# Protein composition of adult male mouse hippocampus after electromagnetic pulse and 4.9 GHz radiofrequency exposures (rows 1–214 of 4281)

Hippocampi were taken from adult male mice given sham exposure, electromagnetic pulses (EMP), 4.9 GHz radiofrequency fields of the kind used in 5G networks, or both EMP and RF over one week. The tissue was lysed whole and analysed by TMT-labelled quantitative proteomics. This page pools all exposure groups to describe what hippocampal tissue contains overall.

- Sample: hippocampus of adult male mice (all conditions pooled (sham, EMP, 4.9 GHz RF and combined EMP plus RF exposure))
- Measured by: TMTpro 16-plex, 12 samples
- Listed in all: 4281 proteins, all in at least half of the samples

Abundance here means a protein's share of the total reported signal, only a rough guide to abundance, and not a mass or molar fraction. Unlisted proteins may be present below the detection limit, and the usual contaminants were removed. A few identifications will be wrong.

| gene name | protein id | name | amount (%) |
| --- | --- | --- | --- |
| Sptan1 | P16546 | Spectrin alpha chain, non-erythrocytic 1 | 1.3 |
| Atp1a3 | Q6PIC6 | Sodium/potassium-transporting ATPase subunit alpha-3 | 0.97 |
| Actb | P60710 | Actin, cytoplasmic 1 | 0.88 |
| Calm3 | P0DP28 | Calmodulin-3 | 0.85 |
| Sptbn1 | Q62261 | Spectrin beta chain, non-erythrocytic 1 | 0.74 |
| Tuba1c | P68373 | Tubulin alpha-1C chain | 0.72 |
| Pkm | P52480 | Pyruvate kinase PKM | 0.63 |
| Hspa8 | P63017 | Heat shock cognate 71 kDa protein | 0.61 |
| Atp5f1a | Q03265 | ATP synthase F(1) complex subunit alpha, mitochondrial | 0.59 |
| Tubb2a | Q7TMM9 | Tubulin beta-2A chain | 0.59 |
| Ywhae | P62259 | 14-3-3 protein epsilon | 0.57 |
| Cltc | Q68FD5 | Clathrin heavy chain 1 | 0.56 |
| Map2 | P20357 | Microtubule-associated protein 2 | 0.54 |
| Cnp | P16330 | 2',3'-cyclic-nucleotide 3'-phosphodiesterase | 0.53 |
| Camk2a | P11798 | Calcium/calmodulin-dependent protein kinase type II subunit alpha | 0.53 |
| Dpysl2 | O08553 | Dihydropyrimidinase-related protein 2 | 0.52 |
| Plp1 | P60202 | Myelin proteolipid protein | 0.49 |
| Hk1 | P17710 | Hexokinase-1 | 0.48 |
| Map1a | Q9QYR6 | Microtubule-associated protein 1A | 0.46 |
| Ckb | Q04447 | Creatine kinase B-type | 0.46 |
| Aco2 | Q99KI0 | Aconitate hydratase, mitochondrial | 0.45 |
| Nsf | P46460 | Vesicle-fusing ATPase | 0.42 |
| Mdh2 | P08249 | Malate dehydrogenase, mitochondrial | 0.42 |
| Dync1h1 | Q9JHU4 | Cytoplasmic dynein 1 heavy chain 1 | 0.41 |
| Pgk1 | P09411 | Phosphoglycerate kinase 1 | 0.4 |
| Atp5f1b | P56480 | ATP synthase F(1) complex catalytic subunit beta, mitochondrial | 0.38 |
| Hsp90ab1 | P11499 | Heat shock protein HSP 90-beta | 0.37 |
| Atp1b1 | P14094 | Sodium/potassium-transporting ATPase subunit beta-1 | 0.36 |
| Ywhaz | P63101 | 14-3-3 protein zeta/delta | 0.36 |
| Eno1 | P17182 | Alpha-enolase | 0.35 |
| Map1b | P14873 | Microtubule-associated protein 1B | 0.33 |
| Syn1 | O88935 | Synapsin-1 | 0.33 |
| Stxbp1 | O08599 | Syntaxin-binding protein 1 | 0.33 |
| Stx1b | P61264 | Syntaxin-1B | 0.32 |
| Vdac1 | Q60932 | Non-selective voltage-gated ion channel VDAC1 | 0.31 |
| Dnm1 | P39053 | Dynamin-1 | 0.31 |
| Gapdh | P16858 | Glyceraldehyde-3-phosphate dehydrogenase | 0.3 |
| Atp2b1 | G5E829 | Plasma membrane calcium-transporting ATPase 1 | 0.29 |
| Camk2b | P28652 | Calcium/calmodulin-dependent protein kinase type II subunit beta | 0.27 |
| Atp1a2 | Q6PIE5 | Sodium/potassium-transporting ATPase subunit alpha-2 | 0.27 |
| Nefm | P08553 | Neurofilament medium polypeptide | 0.27 |
| Ank2 | Q8C8R3 | Ankyrin-2 | 0.26 |
| Plec | Q9QXS1 | Plectin | 0.26 |
| Got2 | P05202 | Aspartate aminotransferase, mitochondrial | 0.25 |
| Ppp3ca | P63328 | Protein phosphatase 3 catalytic subunit alpha | 0.25 |
| Gstm1 | P10649 | Glutathione S-transferase Mu 1 | 0.24 |
| Ap2b1 | Q9DBG3 | AP-2 complex subunit beta | 0.24 |
| Ap2a1 | P17426 | AP-2 complex subunit alpha-1 | 0.24 |
| Aldoa | P05064 | Fructose-bisphosphate aldolase A | 0.23 |
| Syt1 | P46096 | Synaptotagmin-1 | 0.23 |
| Mdh1 | P14152 | Malate dehydrogenase, cytoplasmic | 0.22 |
| Hsp90aa1 | P07901 | Heat shock protein HSP 90-alpha | 0.22 |
| Gnb1 | P62874 | Guanine nucleotide-binding protein G(I)/G(S)/G(T) subunit beta-1 | 0.22 |
| Septin7 | O55131 | Septin-7 | 0.22 |
| Slc1a2 | P43006 | Excitatory amino acid transporter 2 | 0.21 |
| Gnao1 | P18872 | Guanine nucleotide-binding protein G(o) subunit alpha | 0.21 |
| Hspa5 | P20029 | Endoplasmic reticulum chaperone BiP | 0.21 |
| Uchl1 | Q9R0P9 | Ubiquitin carboxyl-terminal hydrolase isozyme L1 | 0.21 |
| Synj1 | Q8CHC4 | Synaptojanin-1 | 0.2 |
| Cfl1 | P18760 | Cofilin-1 | 0.2 |
| Hspa4 | Q61316 | Heat shock 70 kDa protein 4 | 0.2 |
| Myo5a | Q99104 | Unconventional myosin-Va | 0.2 |
| Sh3gl2 | Q62420 | Endophilin-A1 | 0.2 |
| Idh3a | Q9D6R2 | Isocitrate dehydrogenase [NAD] subunit alpha, mitochondrial | 0.2 |
| Pgam1 | Q9DBJ1 | Phosphoglycerate mutase 1 | 0.2 |
| Tubb4b | P68372 | Tubulin beta-4B chain | 0.2 |
| Slc25a3 | Q8VEM8 | Solute carrier family 25 member 3 | 0.2 |
| Ywhah | P68510 | 14-3-3 protein eta | 0.2 |
| Mbp | P04370 | Myelin basic protein | 0.2 |
| Tkt | P40142 | Transketolase | 0.19 |
| Gpi | P06745 | Glucose-6-phosphate isomerase | 0.19 |
| Glud1 | P26443 | Glutamate dehydrogenase 1, mitochondrial | 0.19 |
| Bsn | O88737 | Protein bassoon | 0.19 |
| Pdha1 | P35486 | Pyruvate dehydrogenase E1 component subunit alpha, somatic form, mitochondrial | 0.19 |
| Calr | P14211 | Calreticulin | 0.19 |
| Immt | Q8CAQ8 | MICOS complex subunit Mic60 | 0.19 |
| Ncam1 | P13595 | Neural cell adhesion molecule 1 | 0.18 |
| Vcp | Q01853 | Transitional endoplasmic reticulum ATPase | 0.18 |
| Pclo | Q9QYX7 | Protein piccolo | 0.18 |
| Macf1 | Q9QXZ0 | Microtubule-actin cross-linking factor 1, isoforms 1/2/3/4 | 0.18 |
| Ppia | P17742 | Peptidyl-prolyl cis-trans isomerase A | 0.18 |
| Atp6v1a | P50516 | V-type proton ATPase catalytic subunit A | 0.18 |
| Ina | P46660 | Alpha-internexin | 0.17 |
| Atp6v1c1 | Q9Z1G3 | V-type proton ATPase subunit C 1 | 0.17 |
| Hpca | P84075 | Neuron-specific calcium-binding protein hippocalcin | 0.17 |
| Atp6v0a1 | Q9Z1G4 | V-type proton ATPase 116 kDa subunit a 1 | 0.17 |
| Prdx1 | P35700 | Peroxiredoxin-1 | 0.17 |
| Sucla2 | Q9Z2I9 | Succinate--CoA ligase [ADP-forming] subunit beta, mitochondrial | 0.17 |
| Actn1 | Q7TPR4 | Alpha-actinin-1 | 0.17 |
| Eef1a1 | P10126 | Elongation factor 1-alpha 1 | 0.17 |
| Pygb | Q8CI94 | Glycogen phosphorylase, brain form | 0.17 |
| Gpm6a | P35802 | Neuronal membrane glycoprotein M6-a | 0.17 |
| H2bc3 | Q64475 | Histone H2B type 1-B | 0.17 |
| Ldha | P06151 | L-lactate dehydrogenase A chain | 0.17 |
| Gfap | P03995 | Glial fibrillary acidic protein | 0.17 |
| Uba1 | Q02053 | Ubiquitin-like modifier-activating enzyme 1 | 0.16 |
| Tuba4a | P68368 | Tubulin alpha-4A chain | 0.16 |
| Pfkm | P47857 | ATP-dependent 6-phosphofructokinase, muscle type | 0.16 |
| Mapt | P10637 | Microtubule-associated protein tau | 0.16 |
| Vim | P20152 | Vimentin | 0.16 |
| Stip1 | Q60864 | Stress-induced-phosphoprotein 1 | 0.16 |
| Rps27a | P62983 | Ubiquitin-ribosomal protein eS31 fusion protein | 0.16 |
| Cadps | Q80TJ1 | Calcium-dependent secretion activator 1 | 0.16 |
| Septin11 | Q8C1B7 | Septin-11 | 0.16 |
| Dpysl5 | Q9EQF6 | Dihydropyrimidinase-related protein 5 | 0.16 |
| Cntn1 | P12960 | Contactin-1 | 0.15 |
| Atp5pd | Q9DCX2 | ATP synthase peripheral stalk subunit d, mitochondrial | 0.15 |
| Arhgdia | Q99PT1 | Rho GDP-dissociation inhibitor 1 | 0.15 |
| Eno2 | P17183 | Gamma-enolase | 0.15 |
| Prkcg | P63318 | Protein kinase C gamma type | 0.15 |
| Hspd1 | P63038 | 60 kDa heat shock protein, mitochondrial | 0.15 |
| Slc25a4 | P48962 | ADP/ATP translocase 1 | 0.15 |
| Rab3a | P63011 | Ras-related protein Rab-3A | 0.15 |
| Tnr | Q8BYI9 | Tenascin-R | 0.15 |
| Syn2 | Q64332 | Synapsin-2 | 0.15 |
| Actc1 | P68033 | Actin, alpha cardiac muscle 1 | 0.14 |
| Map6 | Q7TSJ2 | Microtubule-associated protein 6 | 0.14 |
| Tpi1 | P17751 | Triosephosphate isomerase | 0.14 |
| Dmxl2 | Q8BPN8 | DmX-like protein 2 | 0.14 |
| Dbn1 | Q9QXS6 | Drebrin | 0.14 |
| Wdr1 | O88342 | WD repeat-containing protein 1 | 0.14 |
| Tomm70 | Q9CZW5 | Mitochondrial import receptor subunit TOM70 | 0.14 |
| Atp6v0d1 | P51863 | V-type proton ATPase subunit d 1 | 0.14 |
| Coro1a | O89053 | Coronin-1A | 0.14 |
| Dlat | Q8BMF4 | Dihydrolipoyllysine-residue acetyltransferase component of pyruvate dehydrogenase complex, mitochondrial | 0.14 |
| Gdi1 | P50396 | Rab GDP dissociation inhibitor alpha | 0.14 |
| Epb41l3 | Q9WV92 | Band 4.1-like protein 3 | 0.14 |
| Amph | Q7TQF7 | Amphiphysin | 0.14 |
| Septin5 | Q9Z2Q6 | Septin-5 | 0.13 |
| Cand1 | Q6ZQ38 | Cullin-associated NEDD8-dissociated protein 1 | 0.13 |
| Pacsin1 | Q61644 | Protein kinase C and casein kinase substrate in neurons protein 1 | 0.13 |
| Ap2a2 | P17427 | AP-2 complex subunit alpha-2 | 0.13 |
| Myh10 | Q61879 | Myosin-10 | 0.13 |
| Atp5pb | Q9CQQ7 | ATP synthase peripheral stalk subunit b, mitochondrial | 0.13 |
| Ndufs1 | Q91VD9 | NADH-ubiquinone oxidoreductase 75 kDa subunit, mitochondrial | 0.13 |
| Cs | Q9CZU6 | Citrate synthase, mitochondrial | 0.13 |
| Atp1a1 | Q8VDN2 | Sodium/potassium-transporting ATPase subunit alpha-1 | 0.13 |
| Epb41l1 | Q9Z2H5 | Band 4.1-like protein 1 | 0.13 |
| Glul | P15105 | Glutamine synthetase | 0.13 |
| Capzb | P47757 | F-actin-capping protein subunit beta | 0.13 |
| Slc25a5 | P51881 | ADP/ATP translocase 2 | 0.13 |
| Plcb1 | Q9Z1B3 | 1-phosphatidylinositol 4,5-bisphosphate phosphodiesterase beta-1 | 0.13 |
| Atp2a2 | O55143 | Sarcoplasmic/endoplasmic reticulum calcium ATPase 2 | 0.13 |
| Atp6v1e1 | P50518 | V-type proton ATPase subunit E 1 | 0.12 |
| Ryr2 | E9Q401 | Ryanodine receptor 2 | 0.12 |
| Dpysl4 | O35098 | Dihydropyrimidinase-related protein 4 | 0.12 |
| Hspa9 | P38647 | Stress-70 protein, mitochondrial | 0.12 |
| Opa1 | P58281 | Dynamin-like GTPase OPA1, mitochondrial | 0.12 |
| Gpd2 | Q64521 | Glycerol-3-phosphate dehydrogenase, mitochondrial | 0.12 |
| Ehd3 | Q9QXY6 | EH domain-containing protein 3 | 0.12 |
| Got1 | P05201 | Aspartate aminotransferase, cytoplasmic | 0.12 |
| Npepps | Q11011 | Puromycin-sensitive aminopeptidase | 0.12 |
| Rtn3 | Q9ES97 | Reticulon-3 | 0.12 |
| Uqcrc2 | Q9DB77 | Cytochrome b-c1 complex subunit 2, mitochondrial | 0.11 |
| Atp2b2 | Q9R0K7 | Plasma membrane calcium-transporting ATPase 2 | 0.11 |
| Dpp6 | Q9Z218 | A-type potassium channel modulatory protein DPP6 | 0.11 |
| Cyfip2 | Q5SQX6 | Cytoplasmic FMR1-interacting protein 2 | 0.11 |
| Pebp1 | P70296 | Phosphatidylethanolamine-binding protein 1 | 0.11 |
| Napb | P28663 | Beta-soluble NSF attachment protein | 0.11 |
| Ckmt1 | P30275 | Creatine kinase U-type, mitochondrial | 0.11 |
| Mapk1 | P63085 | Mitogen-activated protein kinase 1 | 0.11 |
| Gdi2 | Q61598 | Rab GDP dissociation inhibitor beta | 0.11 |
| Fasn | P19096 | Fatty acid synthase | 0.11 |
| Atp6v1b2 | P62814 | V-type proton ATPase subunit B, brain isoform | 0.11 |
| Srcin1 | Q9QWI6 | SRC kinase signaling inhibitor 1 | 0.11 |
| Camkv | Q3UHL1 | CaM kinase-like vesicle-associated protein | 0.11 |
| Ncdn | Q9Z0E0 | Neurochondrin | 0.11 |
| Snap25 | P60879 | Synaptosomal-associated protein 25 | 0.1 |
| Nme1 | P15532 | Nucleoside diphosphate kinase A | 0.1 |
| Eef2 | P58252 | Elongation factor 2 | 0.1 |
| Gria2 | P23819 | Glutamate receptor 2 | 0.1 |
| H4c1 | P62806 | Histone H4 | 0.1 |
| Slc17a7 | Q3TXX4 | Vesicular glutamate transporter 1 | 0.1 |
| Ppp2r1a | Q76MZ3 | Serine/threonine-protein phosphatase 2A 65 kDa regulatory subunit A alpha isoform | 0.1 |
| Hspa4l | P48722 | Heat shock 70 kDa protein 4L | 0.1 |
| Hspa12a | Q8K0U4 | Heat shock 70 kDa protein 12A | 0.1 |
| Ap3b2 | Q9JME5 | AP-3 complex subunit beta-2 | 0.1 |
| Dnm1l | Q8K1M6 | Dynamin-1-like protein | 0.1 |
| Acat1 | Q8QZT1 | Acetyl-CoA acetyltransferase, mitochondrial | 0.1 |
| Myh9 | Q8VDD5 | Myosin-9 | 0.1 |
| Gprin1 | Q3UNH4 | G protein-regulated inducer of neurite outgrowth 1 | 0.099 |
| Anxa6 | P14824 | Annexin A6 | 0.099 |
| Vsnl1 | P62761 | Visinin-like protein 1 | 0.098 |
| Psd3 | Q2PFD7 | PH and SEC7 domain-containing protein 3 | 0.098 |
| Rtn1 | Q8K0T0 | Reticulon-1 | 0.098 |
| Oxr1 | Q4KMM3 | Oxidation resistance protein 1 | 0.098 |
| Tufm | Q8BFR5 | Elongation factor Tu, mitochondrial | 0.097 |
| Snca | O55042 | Alpha-synuclein | 0.097 |
| Baiap2 | Q8BKX1 | BAR/IMD domain-containing adapter protein 2 | 0.097 |
| Ogdh | Q60597 | 2-oxoglutarate dehydrogenase complex component E1 | 0.097 |
| Vdac3 | Q60931 | Non-selective voltage-gated ion channel VDAC3 | 0.097 |
| Gria1 | P23818 | Glutamate receptor 1 | 0.096 |
| Slc25a12 | Q8BH59 | Electrogenic aspartate/glutamate antiporter SLC25A12, mitochondrial | 0.096 |
| Vdac2 | Q60930 | Non-selective voltage-gated ion channel VDAC2 | 0.095 |
| Crmp1 | P97427 | Dihydropyrimidinase-related protein 1 | 0.095 |
| Phb1 | P67778 | Prohibitin 1 | 0.094 |
| Basp1 | Q91XV3 | Brain acid soluble protein 1 | 0.094 |
| Sdha | Q8K2B3 | Succinate dehydrogenase [ubiquinone] flavoprotein subunit, mitochondrial | 0.093 |
| Ywhab | Q9CQV8 | 14-3-3 protein beta/alpha | 0.093 |
| Aldh1l1 | Q8R0Y6 | Cytosolic 10-formyltetrahydrofolate dehydrogenase | 0.093 |
| Tpm1 | P58771 | Tropomyosin alpha-1 chain | 0.092 |
| Ap2m1 | P84091 | AP-2 complex subunit mu | 0.092 |
| Pfkp | Q9WUA3 | ATP-dependent 6-phosphofructokinase, platelet type | 0.092 |
| Ctsd | P18242 | Cathepsin D | 0.092 |
| Pdhb | Q9D051 | Pyruvate dehydrogenase E1 component subunit beta, mitochondrial | 0.091 |
| Pdia3 | P27773 | Protein disulfide-isomerase A3 | 0.091 |
| Dld | O08749 | Dihydrolipoyl dehydrogenase, mitochondrial | 0.091 |
| Rab7a | P51150 | Ras-related protein Rab-7a | 0.091 |
| Cap1 | P40124 | Adenylyl cyclase-associated protein 1 | 0.091 |
| Syngap1 | F6SEU4 | Ras/Rap GTPase-activating protein SynGAP | 0.091 |
| Prkce | P16054 | Protein kinase C epsilon type | 0.091 |
| Ppp3r1 | Q63810 | Calcineurin subunit B type 1 | 0.091 |
| Ptprz1 | B9EKR1 | Receptor-type tyrosine-protein phosphatase zeta | 0.09 |
| Prdx6 | O08709 | Peroxiredoxin-6 | 0.09 |

Neuronal cytoskeleton and synaptic machinery dominate the top of the list: non-erythrocytic spectrins, tubulins, MAP2, CaMKII alpha and beta, synapsin-1, syntaxin-binding protein 1 and dynamin-1. The neuronal Na+/K+-ATPase alpha-3 subunit ranks near the very top, and the myelin proteins PLP1 and CNP are also prominent, reflecting white-matter tracts within the dissected hippocampus. Glycolytic and mitochondrial energy enzymes such as pyruvate kinase, creatine kinase B and ATP synthase subunits are abundant, as expected for brain. Values are each protein's share of the total measured intensity, not absolute amounts.